tpst-1 Protein-tyrosine sulfotransferase A, Caenorhabditis elegans [O77081]

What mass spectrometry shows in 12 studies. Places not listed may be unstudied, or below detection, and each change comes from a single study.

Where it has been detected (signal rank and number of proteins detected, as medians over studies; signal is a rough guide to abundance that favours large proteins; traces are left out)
- intestine: no. 1500 of 2100 (1 study)
- whole animal: no. 2700 of 5500 (2 studies, 2600 to 2800)
- whole organism: no. 2600 of 4900 (3 studies, 2500 to 3300)
- young adult: no. 2700 of 5200 (2 studies, 2600 to 2800)
- L4 larva: no. 3000 of 6000 (1 study)
- whole body: no. 2900 of 5300 (4 studies, 2600 to 4000)

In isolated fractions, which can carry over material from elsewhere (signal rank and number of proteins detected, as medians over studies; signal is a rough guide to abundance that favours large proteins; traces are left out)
- L4 larva, mitochondria: no. 1400 of 5900 (1 study)

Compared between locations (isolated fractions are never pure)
- Caenorhabditis elegans; gonad vs intestine, single-worm tissue: quantified only in intestine, 1 worm (n=6)